== Protein content of human hepatic stellate cells (1 to 493 of 6419) ==

Hepatic stellate cells sit in the space between sinusoidal endothelium and hepatocytes, where they store vitamin A in the quiescent state. When the liver is injured, or when they are grown in culture, they become activated into contractile, collagen-producing myofibroblast-like cells that drive fibrosis. These cells were isolated from human liver and analysed by label-free mass spectrometry alongside the liver's other main cell types.

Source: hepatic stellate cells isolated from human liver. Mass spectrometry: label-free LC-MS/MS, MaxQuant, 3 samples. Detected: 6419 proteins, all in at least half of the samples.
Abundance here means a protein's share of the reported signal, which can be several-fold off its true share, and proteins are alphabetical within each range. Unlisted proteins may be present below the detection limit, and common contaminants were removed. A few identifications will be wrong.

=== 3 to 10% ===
Actin, cytoplasmic 2 (ACTG1)
Myosin-9 (MYH9)
Vimentin (VIM)

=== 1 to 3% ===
Neuroblast differentiation-associated protein AHNAK (AHNAK)
Filamin-A (FLNA)
Myosin-10 (MYH10)
Tubulin alpha-1A chain (TUBA1A/TUBA3E)

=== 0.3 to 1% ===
Actin, aortic smooth muscle (ACTA2)
Alpha-actinin-1 (ACTN1)
Alpha-actinin-4 (ACTN4)
Annexin A1 (ANXA1)
Annexin A2 (ANXA2/ANXA2P2)
Annexin A5 (ANXA5)
ATP synthase F(1) complex subunit beta, mitochondrial (ATP5F1B)
Caldesmon (CALD1)
Calreticulin (CALR)
Cytoskeleton-associated protein 4 (CKAP4)
Clathrin heavy chain 1 (CLTC)
Cytoplasmic dynein 1 heavy chain 1 (DYNC1H1)
Elongation factor 1-alpha 1 (EEF1A1/EEF1A1P5)
Elongation factor 2 (EEF2)
Filamin-B (FLNB)
Filamin-C (FLNC)
Fibronectin (FN1)
Neutral alpha-glucosidase AB (GANAB)
Glyceraldehyde-3-phosphate dehydrogenase (GAPDH)
Histone H2A type 2-A (H2AC18/H2AC20)
Histone H3.3 (H3-3A)
Histone H4 (H4C1)
Endoplasmin (HSP90B1)
Endoplasmic reticulum chaperone BiP (HSPA5)
Heat shock cognate 71 kDa protein (HSPA8)
L-lactate dehydrogenase A chain (LDHA)
Galectin-1 (LGALS1)
Prelamin-A/C (LMNA)
Protein disulfide-isomerase (P4HB)
Protein disulfide-isomerase A3 (PDIA3)
Pyruvate kinase PKM (PKM)
Plectin (PLEC)
Peptidyl-prolyl cis-trans isomerase B (PPIB)
Serpin H1 (SERPINH1)
Spectrin alpha chain, non-erythrocytic 1 (SPTAN1)
Transgelin (TAGLN)
Tropomyosin 1 (TPM1)
Tubulin beta-4B chain (TUBB4B)

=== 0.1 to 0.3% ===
Very long-chain specific acyl-CoA dehydrogenase, mitochondrial (ACADVL)
ATP-citrate synthase (ACLY)
Fructose-bisphosphate aldolase A (ALDOA)
Annexin A6 (ANXA6)
Sarcoplasmic/endoplasmic reticulum calcium ATPase 2 (ATP2A2)
ATP synthase F(1) complex subunit alpha, mitochondrial (ATP5F1A)
Calumenin (CALU)
Calnexin (CANX)
Adenylyl cyclase-associated protein 1 (CAP1)
Caveolae-associated protein 1 (CAVIN1)
CD63 antigen (CD63)
Cofilin-1 (CFL1)
Collagen alpha-1(I) chain (COL1A1)
Collagen alpha-2(I) chain (COL1A2)
Collagen alpha-1(III) chain (COL3A1)
Collagen alpha-1(VI) chain (COL6A1)
Coronin-1C (CORO1C)
Cathepsin D (CTSD)
NADH-cytochrome b5 reductase 3 (CYB5R3)
Dihydropyrimidinase-related protein 2 (DPYSL2)
Elongation factor 1-gamma (EEF1G)
Alpha-enolase (ENO1)
Epoxide hydrolase 1 (EPHX1)
Extended synaptotagmin-1 (ESYT1)
Fatty acid synthase (FASN)
Peptidyl-prolyl cis-trans isomerase FKBP10 (FKBP10)
Ferritin heavy chain (FTH1)
Glutaminase kidney isoform, mitochondrial (GLS)
Guanine nucleotide-binding protein G(i) subunit alpha-2 (GNAI2)
Gelsolin (GSN)
Histone H2B type 1-K (H2BC12/H2BC4/H2BC12L)
Trifunctional enzyme subunit alpha, mitochondrial (HADHA)
Vigilin (HDLBP)
Hexokinase-1 (HK1)
Heterogeneous nuclear ribonucleoprotein A1 (HNRNPA1/HNRNPA1L2)
Heterogeneous nuclear ribonucleoproteins A2/B1 (HNRNPA2B1)
Heterogeneous nuclear ribonucleoprotein M (HNRNPM)
Heterogeneous nuclear ribonucleoprotein U (HNRNPU)
Peroxisomal multifunctional enzyme type 2 (HSD17B4)
Heat shock protein HSP 90-alpha (HSP90AA1)
Heat shock protein HSP 90-beta (HSP90AB1)
Stress-70 protein, mitochondrial (HSPA9)
Heat shock protein beta-1 (HSPB1)
60 kDa heat shock protein, mitochondrial (HSPD1)
Hypoxia up-regulated protein 1 (HYOU1)
Ras GTPase-activating-like protein IQGAP1 (IQGAP1)
Integrin beta-1 (ITGB1)
Keratin, type II cytoskeletal 7 (KRT7)
Keratin, type II cytoskeletal 8 (KRT8)
Lysosome-associated membrane glycoprotein 1 (LAMP1)
Prolow-density lipoprotein receptor-related protein 1 (LRP1)
Leucine-rich PPR motif-containing protein, mitochondrial (LRPPRC)
Microtubule-associated protein 1B (MAP1B)
Malate dehydrogenase, mitochondrial (MDH2)
Microsomal glutathione S-transferase 1 (MGST1)
Moesin (MSN)
Major vault protein (MVP)
Myosin regulatory light chain 12B (MYL12B)
Myosin light polypeptide 6 (MYL6)
Myoferlin (MYOF)
Nucleolin (NCL)
Nucleoside diphosphate kinase B (NME2)
Nucleophosmin (NPM1)
Prolyl 4-hydroxylase subunit alpha-1 (P4HA1)
Prolyl 4-hydroxylase subunit alpha-2 (P4HA2)
Protein disulfide-isomerase A4 (PDIA4)
Protein disulfide-isomerase A6 (PDIA6)
Profilin-1 (PFN1)
Prohibitin 1 (PHB1)
Prohibitin-2 (PHB2)
Plastin-3 (PLS3)
Peroxiredoxin-1 (PRDX1)
Glucosidase 2 subunit beta (PRKCSH)
DNA-dependent protein kinase catalytic subunit (PRKDC)
Prosaposin (PSAP)
Prostacyclin synthase (PTGIS)
Large ribosomal subunit protein eL13 (RPL13)
Large ribosomal subunit protein eL18 (RPL18)
Large ribosomal subunit protein uL3 (RPL3)
Large ribosomal subunit protein uL4 (RPL4)
Large ribosomal subunit protein eL6 (RPL6)
Large ribosomal subunit protein eL8 (RPL7A)
Large ribosomal subunit protein uL2 (RPL8)
Large ribosomal subunit protein uL10 (RPLP0/RPLP0P6)
Large ribosomal subunit protein P2 (RPLP2)
Dolichyl-diphosphooligosaccharide--protein glycosyltransferase subunit 1 (RPN1)
Dolichyl-diphosphooligosaccharide--protein glycosyltransferase subunit 2 (RPN2)
Small ribosomal subunit protein uS5 (RPS2)
Ubiquitin-ribosomal protein eS31 fusion protein (RPS27A/UBB)
Small ribosomal subunit protein uS3 (RPS3)
Small ribosomal subunit protein eS1 (RPS3A)
Small ribosomal subunit protein eS4, X isoform (RPS4X)
Small ribosomal subunit protein eS8 (RPS8)
Small ribosomal subunit protein uS4 (RPS9)
Ribosome-binding protein 1 (RRBP1)
Reticulon-4 (RTN4)
Protein S100-A11 (S100A11)
Solute carrier family 25 member 3 (SLC25A3)
ADP/ATP translocase 3 (SLC25A6)
Superoxide dismutase [Mn], mitochondrial (SOD2)
Spectrin beta chain, non-erythrocytic 1 (SPTBN1)
Stomatin (STOM)
Talin-1 (TLN1)
Tropomyosin beta chain (TPM2)
Tropomyosin alpha-3 chain (TPM3)
Tropomyosin alpha-4 chain (TPM4)
Tubulin beta chain (TUBB)
Tubulin beta-6 chain (TUBB6)
Thioredoxin domain-containing protein 5 (TXNDC5)
Synaptic vesicle membrane protein VAT-1 homolog (VAT1)
Vinculin (VCL)
Transitional endoplasmic reticulum ATPase (VCP)
Non-selective voltage-gated ion channel VDAC1 (VDAC1)
Non-selective voltage-gated ion channel VDAC2 (VDAC2)
14-3-3 protein epsilon (YWHAE)
14-3-3 protein zeta/delta (YWHAZ)

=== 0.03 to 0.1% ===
3-ketoacyl-CoA thiolase, mitochondrial (ACAA2)
Acetyl-CoA acetyltransferase, mitochondrial (ACAT1)
Aconitate hydratase, mitochondrial (ACO2)
Actin-related protein 2 (ACTR2)
Actin-related protein 3 (ACTR3)
Delta-1-pyrroline-5-carboxylate synthase (ALDH18A1)
Aldehyde dehydrogenase, mitochondrial (ALDH2)
Aminopeptidase N (ANPEP)
Annexin A11 (ANXA11)
Annexin A4 (ANXA4)
AP-2 complex subunit alpha-1 (AP2A1)
AP-2 complex subunit beta (AP2B1)
Adipocyte plasma membrane-associated protein (APMAP)
Apolipoprotein L2 (APOL2)
Coatomer subunit delta (ARCN1)
ADP-ribosylation factor 1 (ARF1)
ADP-ribosylation factor 4 (ARF4)
Rho GTPase-activating protein 1 (ARHGAP1)
ADP-ribosylation factor-like protein 6-interacting protein 1 (ARL6IP1)
Actin-related protein 2/3 complex subunit 1B (ARPC1B)
Actin-related protein 2/3 complex subunit 2 (ARPC2)
Actin-related protein 2/3 complex subunit 4 (ARPC4)
Aspartyl/asparaginyl beta-hydroxylase (ASPH)
ATPase family AAA domain-containing protein 3A (ATAD3A)
Atlastin-3 (ATL3)
Sodium/potassium-transporting ATPase subunit alpha-1 (ATP1A1)
Plasma membrane calcium-transporting ATPase 4 (ATP2B4)
ATP synthase F(1) complex subunit gamma, mitochondrial (ATP5F1C)
ATP synthase F(0) complex subunit g, mitochondrial (ATP5MG)
ATP synthase peripheral stalk subunit OSCP, mitochondrial (ATP5PO)
V-type proton ATPase 116 kDa subunit a 1 (ATP6V0A1)
V-type proton ATPase 16 kDa proteolipid subunit c (ATP6V0C)
V-type proton ATPase catalytic subunit A (ATP6V1A)
V-type proton ATPase subunit B, brain isoform (ATP6V1B2)
Brain acid soluble protein 1 (BASP1)
B-cell receptor-associated protein 31 (BCAP31)
Basigin (BSG)
Calmodulin (CALM1)
Cullin-associated NEDD8-dissociated protein 1 (CAND1)
Calpain-1 catalytic subunit (CAPN1)
Calpain-2 catalytic subunit (CAPN2)
Calpain small subunit 1 (CAPNS1)
F-actin-capping protein subunit beta (CAPZB)
Caveolin-1 (CAV1)
T-complex protein 1 subunit beta (CCT2)
T-complex protein 1 subunit gamma (CCT3)
T-complex protein 1 subunit delta (CCT4)
T-complex protein 1 subunit epsilon (CCT5)
T-complex protein 1 subunit zeta (CCT6A)
T-complex protein 1 subunit eta (CCT7)
T-complex protein 1 subunit theta (CCT8)
CD44 antigen (CD44)
Cell migration-inducing and hyaluronan-binding protein (CEMIP)
Liver carboxylesterase 1 (CES1)
Chloride intracellular channel protein 1 (CLIC1)
Chloride intracellular channel protein 4 (CLIC4)
Calponin-1 (CNN1)
Calponin-2 (CNN2)
Calponin-3 (CNN3)
Collagen alpha-1(XII) chain (COL12A1)
Procollagen galactosyltransferase 1 (COLGALT1)
Catechol O-methyltransferase (COMT)
Coatomer subunit alpha (COPA)
Coatomer subunit beta (COPB1)
Coatomer subunit beta' (COPB2)
Coatomer subunit gamma-1 (COPG1)
Cartilage-associated protein (CRTAP)
Alpha-crystallin B chain (CRYAB)
Citrate synthase, mitochondrial (CS)
Exportin-2 (CSE1L)
Cysteine and glycine-rich protein 1 (CSRP1)
Catenin alpha-1 (CTNNA1)
Catenin beta-1 (CTNNB1)
Cathepsin B (CTSB)
Src substrate cortactin (CTTN)
NADH-cytochrome b5 reductase 1 (CYB5R1)
Dolichyl-diphosphooligosaccharide--protein glycosyltransferase subunit DAD1 (DAD1)
Aspartate--tRNA ligase, cytoplasmic (DARS1)
Drebrin (DBN1)
DNA damage-binding protein 1 (DDB1)
Dolichyl-diphosphooligosaccharide--protein glycosyltransferase 48 kDa subunit (DDOST)
ATP-dependent RNA helicase DDX1 (DDX1)
ATP-dependent RNA helicase DDX3X (DDX3X/DDX3Y)
Probable ATP-dependent RNA helicase DDX5 (DDX5)
ATP-dependent RNA helicase A (DHX9)
Dihydrolipoyllysine-residue succinyltransferase component of 2-oxoglutarate dehydrogenase complex, mitochondrial (DLST)
Dipeptidyl peptidase 4 (DPP4)
Dihydropyrimidinase-related protein 3 (DPYSL3)
Destrin (DSTN)
Enoyl-CoA hydratase, mitochondrial (ECHS1)
Early endosome antigen 1 (EEA1)
Elongation factor 1-delta (EEF1D)
EH domain-containing protein 2 (EHD2)
Eukaryotic translation initiation factor 2 subunit 3 (EIF2S3/EIF2S3B)
Eukaryotic translation initiation factor 3 subunit A (EIF3A)
Eukaryotic initiation factor 4A-I (EIF4A1)
Eukaryotic translation initiation factor 4 gamma 1 (EIF4G1)
Eukaryotic translation initiation factor 5A-1 (EIF5A/EIF5AL1/EIF5A2)
Bifunctional glutamate/proline--tRNA ligase (EPRS1)
Endoplasmic reticulum-Golgi intermediate compartment protein 1 (ERGIC1)
Erlin-2 (ERLIN2)
Endoplasmic reticulum resident protein 29 (ERP29)
Endoplasmic reticulum resident protein 44 (ERP44)
Electron transfer flavoprotein subunit alpha, mitochondrial (ETFA)
Electron transfer flavoprotein subunit beta (ETFB)
Prolyl endopeptidase FAP (FAP)
Four and a half LIM domains protein 1 (FHL1)
Four and a half LIM domains protein 2 (FHL2)
Peptidyl-prolyl cis-trans isomerase FKBP9 (FKBP9)
Fascin (FSCN1)
Ras GTPase-activating protein-binding protein 1 (G3BP1)
Glucose-6-phosphate 1-dehydrogenase (G6PD)
Glycine--tRNA ligase (GARS1)
Lysosomal acid glucosylceramidase (GBA1)
Stalled ribosome sensor GCN1 (GCN1)
Rab GDP dissociation inhibitor beta (GDI2)
Golgi apparatus protein 1 (GLG1)
Glutamate dehydrogenase 1, mitochondrial (GLUD1)
Guanine nucleotide-binding protein G(I)/G(S)/G(T) subunit beta-1 (GNB1)
Aspartate aminotransferase, mitochondrial (GOT2)
Glucose-6-phosphate isomerase (GPI)
Glutathione S-transferase P (GSTP1)
Histone H1.4 (H1-4)
Histone H3-7 (H3-7)
Trifunctional enzyme subunit beta, mitochondrial (HADHB)
Signal peptide peptidase (HM13)
Heterogeneous nuclear ribonucleoprotein A3 (HNRNPA3)
Heterogeneous nuclear ribonucleoproteins C1/C2 (HNRNPC)
Heterogeneous nuclear ribonucleoprotein D0 (HNRNPD)
Heterogeneous nuclear ribonucleoprotein H (HNRNPH1)
Heterogeneous nuclear ribonucleoprotein K (HNRNPK)
Heterogeneous nuclear ribonucleoprotein L (HNRNPL)
3-hydroxyacyl-CoA dehydrogenase type-2 (HSD17B10)
Very-long-chain 3-oxoacyl-CoA reductase (HSD17B12)
Heat shock 70 kDa protein 1B (HSPA1B/HSPA1A)
Heat shock protein beta-6 (HSPB6)
10 kDa heat shock protein, mitochondrial (HSPE1)
10 kDa heat shock protein, mitochondrial (HSPE1-MOB4)
E3 ubiquitin-protein ligase HUWE1 (HUWE1)
Isoleucine--tRNA ligase, cytoplasmic (IARS1)
Isocitrate dehydrogenase [NADP], mitochondrial (IDH2)
Interferon-induced transmembrane protein 3 (IFITM3)
Inhibitor of nuclear factor kappa-B kinase-interacting protein (IKBIP)
Interleukin enhancer-binding factor 2 (ILF2)
Interleukin enhancer-binding factor 3 (ILF3)
MICOS complex subunit MIC60 (IMMT)
Importin-5 (IPO5)
Integrin alpha-2 (ITGA2)
Integrin alpha-3 (ITGA3)
Integrin alpha-V (ITGAV)
ER lumen protein-retaining receptor 2 (KDELR2)
Kinesin-1 heavy chain (KIF5B)
Importin subunit beta-1 (KPNB1)
Kinectin (KTN1)
Laminin subunit gamma-1 (LAMC1)
Lysosome-associated membrane glycoprotein 2 (LAMP2)
Leucine--tRNA ligase, cytoplasmic (LARS1)
LIM and SH3 domain protein 1 (LASP1)
Plastin-2 (LCP1)
L-lactate dehydrogenase B chain (LDHB)
Galectin-3 (LGALS3)
LIM domain and actin-binding protein 1 (LIMA1)
Protein ERGIC-53 (LMAN1)
Vesicular integral-membrane protein VIP36 (LMAN2)
Lamin-B1 (LMNB1)
LIM domain 7 (LMO7)
Alpha-2-macroglobulin receptor-associated protein (LRPAP1)
Leucine-rich repeat-containing protein 59 (LRRC59)
Microtubule actin crosslinking factor 1 (MACF1)
Core histone macro-H2A.1 (MACROH2A1)
Microtubule-associated protein 4 (MAP4)
Myristoylated alanine-rich C-kinase substrate (MARCKS)
Matrin-3 (MATR3)
Matrix metalloproteinase-14 (MMP14)
Mannosyl-oligosaccharide glucosidase (MOGS)
Cytochrome c oxidase subunit 2 (MT-CO2)
Mitochondrial carrier homolog 2 (MTCH2)
Myeloid-associated differentiation marker (MYADM)
Myeloid-derived growth factor (MYDGF)
Myosin-14 (MYH14)
Unconventional myosin-Ib (MYO1B)
Unconventional myosin-Ic (MYO1C)
Unconventional myosin-Id (MYO1D)
Asparagine--tRNA ligase, cytoplasmic (NARS1)
Nexilin (NEXN)
Nicotinamide N-methyltransferase (NNMT)
NAD(P) transhydrogenase, mitochondrial (NNT)
BOS complex subunit NOMO1 (NOMO1)
Vesicle-fusing ATPase (NSF)
5'-nucleotidase (NT5E)
Ornithine aminotransferase, mitochondrial (OAT)
2-oxoglutarate dehydrogenase complex component E1 (OGDH)
Prolyl 3-hydroxylase 1 (P3H1)
Polyadenylate-binding protein 1 (PABPC1)
Palladin (PALLD)
Poly(rC)-binding protein 1 (PCBP1)
Prenylcysteine oxidase 1 (PCYOX1)
Programmed cell death 6-interacting protein (PDCD6IP)
PDZ and LIM domain protein 5 (PDLIM5)
PDZ and LIM domain protein 7 (PDLIM7)
ATP-dependent 6-phosphofructokinase, platelet type (PFKP)
Phosphoglycerate mutase 1 (PGAM1)
Phosphoglycerate kinase 1 (PGK1)
Membrane-associated progesterone receptor component 2 (PGRMC2)
D-3-phosphoglycerate dehydrogenase (PHGDH)
Procollagen-lysine,2-oxoglutarate 5-dioxygenase 1 (PLOD1)
Procollagen-lysine,2-oxoglutarate 5-dioxygenase 2 (PLOD2)
Multifunctional procollagen lysine hydroxylase and glycosyltransferase LH3 (PLOD3)
Protein PML (PML)
Peptidyl-prolyl cis-trans isomerase A (PPIA)
Serine/threonine-protein phosphatase PP1-alpha catalytic subunit (PPP1CA)
Serine/threonine-protein phosphatase 2A 65 kDa regulatory subunit A alpha isoform (PPP2R1A)
Thioredoxin-dependent peroxide reductase, mitochondrial (PRDX3)
Peroxiredoxin-4 (PRDX4)
Peroxiredoxin-5, mitochondrial (PRDX5)
Peroxiredoxin-6 (PRDX6)
Proteasome subunit alpha type-7 (PSMA7)
26S proteasome non-ATPase regulatory subunit 1 (PSMD1)
26S proteasome non-ATPase regulatory subunit 2 (PSMD2)
26S proteasome non-ATPase regulatory subunit 3 (PSMD3)
Polypyrimidine tract-binding protein 1 (PTBP1)
Ras-related protein Rab-11B (RAB11B)
Ras-related protein Rab-1A (RAB1A)
Ras-related protein Rab-2A (RAB2A)
Ras-related protein Rab-5C (RAB5C)
Ras-related protein Rab-6A (RAB6A)
Ras-related protein Rab-7a (RAB7A)
Small ribosomal subunit protein RACK1 (RACK1)
Ankycorbin (RAI14)
GTP-binding nuclear protein Ran (RAN)
Ras-related protein Rap-1b (RAP1B/RAP1BL)
Arginine--tRNA ligase, cytoplasmic (RARS1)
Reticulocalbin-1 (RCN1)
Ribonuclease inhibitor (RNH1)
Large ribosomal subunit protein uL16 (RPL10/RPL10L)
Large ribosomal subunit protein uL1 (RPL10A)
Large ribosomal subunit protein uL5 (RPL11)
Large ribosomal subunit protein uL11 (RPL12)
Large ribosomal subunit protein uL13 (RPL13A)
Large ribosomal subunit protein eL14 (RPL14)
Large ribosomal subunit protein eL15 (RPL15)
Large ribosomal subunit protein uL22 (RPL17)
Large ribosomal subunit protein eL20 (RPL18A)
Large ribosomal subunit protein eL19 (RPL19)
Large ribosomal subunit protein uL23 (RPL23A)
Large ribosomal subunit protein uL24 (RPL26)
Large ribosomal subunit protein eL27 (RPL27)
Large ribosomal subunit protein uL15 (RPL27A)
Large ribosomal subunit protein eL30 (RPL30)
Large ribosomal subunit protein eL32 (RPL32)
Large ribosomal subunit protein eL33 (RPL35A)
Large ribosomal subunit protein uL18 (RPL5)
Large ribosomal subunit protein uL30 (RPL7)
Large ribosomal subunit protein uL6 (RPL9)
Small ribosomal subunit protein uS17 (RPS11)
Small ribosomal subunit protein eS12 (RPS12)
Small ribosomal subunit protein uS15 (RPS13)
Small ribosomal subunit protein uS11 (RPS14)
Small ribosomal subunit protein uS9 (RPS16)
Small ribosomal subunit protein eS17 (RPS17)
Small ribosomal subunit protein uS13 (RPS18)
Small ribosomal subunit protein eS19 (RPS19)
Small ribosomal subunit protein uS10 (RPS20)
Small ribosomal subunit protein eS25 (RPS25)
Small ribosomal subunit protein uS7 (RPS5)
Small ribosomal subunit protein eS6 (RPS6)
Small ribosomal subunit protein eS7 (RPS7)
Small ribosomal subunit protein uS2 (RPSA)
Protein S100-A10 (S100A10)
Protein S100-A6 (S100A6)
Lysosome membrane protein 2 (SCARB2)
Sterol carrier protein 2 (SCP2)
Vesicle-trafficking protein SEC22b (SEC22B)
Protein transport protein Sec31A (SEC31A)
Protein transport protein Sec61 subunit alpha isoform 1 (SEC61A1)
Protein transport protein Sec61 subunit beta (SEC61B)
Septin-11 (SEPTIN11)
Septin-2 (SEPTIN2)
Septin-7 (SEPTIN7)
Septin-9 (SEPTIN9)
Plasminogen activator inhibitor 1 (SERPINE1)
Splicing factor, proline- and glutamine-rich (SFPQ)
Tricarboxylate transport protein, mitochondrial (SLC25A1)
ADP/ATP translocase 2 (SLC25A5)
Zinc transporter SLC39A7 (SLC39A7)
Amino acid transporter heavy chain SLC3A2 (SLC3A2)
Staphylococcal nuclease domain-containing protein 1 (SND1)
SPARC (SPARC)
Sequestosome-1 (SQSTM1)
Signal recognition particle receptor subunit beta (SRPRB)
Translocon-associated protein subunit alpha (SSR1)
Translocon-associated protein subunit delta (SSR4)
Signal transducer and activator of transcription 1-alpha/beta (STAT1)
Dolichyl-diphosphooligosaccharide--protein glycosyltransferase subunit STT3A (STT3A)
Surfeit locus protein 4 (SURF4)
Heterogeneous nuclear ribonucleoprotein Q (SYNCRIP)
Transgelin-2 (TAGLN2)
Threonine--tRNA ligase 1, cytoplasmic (TARS1)
V-type proton ATPase 116 kDa subunit a 3 (TCIRG1)
T-complex protein 1 subunit alpha (TCP1)
Transferrin receptor protein 1 (TFRC)
Protein-glutamine gamma-glutamyltransferase 2 (TGM2)
Thrombospondin-1 (THBS1)
TIR domain-containing adapter molecule 2 (TICAM2/TMED7)
Transketolase (TKT)
Transmembrane emp24 domain-containing protein 10 (TMED10)
Transmembrane emp24 domain-containing protein 2 (TMED2)
Transmembrane protein 43 (TMEM43)
Tumor protein p53-inducible protein 11 (TP53I11)
Triosephosphate isomerase (TPI1)
Translocating chain-associated membrane protein 1 (TRAM1)
Translocator protein (TSPO)
Tubulin alpha-1B chain (TUBA1B)
Elongation factor Tu, mitochondrial (TUFM)
Thioredoxin (TXN)
Thioredoxin reductase 1, cytoplasmic (TXNRD1)
Ubiquitin-like modifier-activating enzyme 1 (UBA1)
Ubiquitin carboxyl-terminal hydrolase isozyme L1 (UCHL1)
UDP-glucose 6-dehydrogenase (UGDH)
UDP-glucose:glycoprotein glucosyltransferase 1 (UGGT1)
Valine--tRNA ligase (VARS1)
Non-selective voltage-gated ion channel VDAC3 (VDAC3)
Vacuolar protein sorting-associated protein 35 (VPS35)
Tryptophan--tRNA ligase, cytoplasmic (WARS1)
WD repeat-containing protein 1 (WDR1)
X-ray repair cross-complementing protein 5 (XRCC5)
X-ray repair cross-complementing protein 6 (XRCC6)
Y-box-binding protein 1 (YBX1)
14-3-3 protein beta/alpha (YWHAB)
14-3-3 protein gamma (YWHAG)
14-3-3 protein theta (YWHAQ)
Zyxin (ZYX)

Non-muscle myosins 9 and 10, actin, vimentin and filamins dominate. They are joined by smooth-muscle actin, caldesmon, transgelin and tropomyosin, plus the collagen chaperone serpin H1 and fibronectin. This contractile, matrix-producing profile is characteristic of activated stellate cells rather than quiescent vitamin A-storing ones.